== Hordeum vulgare A0A287SRZ2 (Dihydrolipoamide acetyltransferase component of pyruvate dehydrogenase complex) ==

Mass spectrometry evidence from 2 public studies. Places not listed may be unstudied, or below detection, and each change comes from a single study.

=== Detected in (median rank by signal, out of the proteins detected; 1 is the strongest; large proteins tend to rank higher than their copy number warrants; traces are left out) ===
• shoot  rank 410 of 1800 (1 study)
• root  rank 440 of 1900 (1 study)
• root tip  rank 970 of 3900 (1 study)

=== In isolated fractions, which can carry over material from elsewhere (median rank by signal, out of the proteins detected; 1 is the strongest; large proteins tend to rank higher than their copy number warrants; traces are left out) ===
• root tip, chromosomes  rank 980 of 3400 (1 study)
• root tip, chromosome-depleted fraction  rank 1100 of 4200 (1 study)